**RNH1 – Ribonuclease inhibitor, Macaca fascicularis**

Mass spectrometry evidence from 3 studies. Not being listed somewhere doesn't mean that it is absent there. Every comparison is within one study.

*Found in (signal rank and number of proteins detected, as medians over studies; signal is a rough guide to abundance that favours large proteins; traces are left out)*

liver; rank 590 of 4300 (1 study)
sperm; rank 900 of 1500 (1 study)

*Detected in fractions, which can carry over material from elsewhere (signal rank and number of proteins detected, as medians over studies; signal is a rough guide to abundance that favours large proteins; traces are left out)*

cerebral cortex, synaptosomes; rank 59 of 7900 (1 study)